# Mytilus galloprovincialis MGAL_10B032600, Poly [ADP-ribose] polymerase

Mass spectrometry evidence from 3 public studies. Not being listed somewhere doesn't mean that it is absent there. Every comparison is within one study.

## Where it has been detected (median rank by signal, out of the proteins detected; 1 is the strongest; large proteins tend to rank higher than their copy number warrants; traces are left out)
* gill; no. 34 of 3600 (1 study)
* oocytes; no. 130 of 2700 (1 study)
* hemocytes; no. 130 of 1100 (1 study)